# I79_008227 (Complement C3) in Cricetulus griseus

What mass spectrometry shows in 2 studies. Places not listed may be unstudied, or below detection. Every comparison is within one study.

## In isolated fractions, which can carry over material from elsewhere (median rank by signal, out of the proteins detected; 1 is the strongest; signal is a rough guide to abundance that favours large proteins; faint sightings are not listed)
CHO-K1 cells, culture medium: rank 21 of 100 (1 study)
CHO cells, culture medium: rank 87 of 1400 (1 study)
CHO-K1 cells, extracellular vesicles: rank 49 of 280 (1 study)

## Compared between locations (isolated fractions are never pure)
Cricetulus griseus CHO-K1 cells | small extracellular vesicles vs microvesicles, logarithmic phase | quantified only in EV log phase (n=2)
Cricetulus griseus CHO-K1 cells | small extracellular vesicles vs microvesicles, late death phase | quantified only in EV late death (n=2)